== Pre-mRNA-processing factor 17 (prp17), Schizosaccharomyces pombe ==

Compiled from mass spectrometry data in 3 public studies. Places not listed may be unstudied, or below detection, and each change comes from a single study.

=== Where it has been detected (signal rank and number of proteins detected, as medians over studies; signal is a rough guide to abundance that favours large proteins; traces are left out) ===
cultured cells — rank 1800 of 3600 (1 study)

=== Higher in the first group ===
thiamine (4 h, slp1 repression) vs 0 h [fission yeast p41-nmt1:slp1 cells grown in EMM]: 1.7× (n=4)
thiamine (5 h, slp1 repression) vs 0 h [fission yeast p41-nmt1:slp1 cells grown in EMM]: 2× (n=4)
thiamine (6 h, slp1 repression) vs 0 h [fission yeast p41-nmt1:slp1 cells grown in EMM]: 1.8× (n=4)
phosphate-free medium for 12 h vs before starvation [Schizosaccharomyces pombe whole-cell lysates]: 1.3×
phosphate-free medium for 24 h vs before starvation [Schizosaccharomyces pombe whole-cell lysates]: 1.3×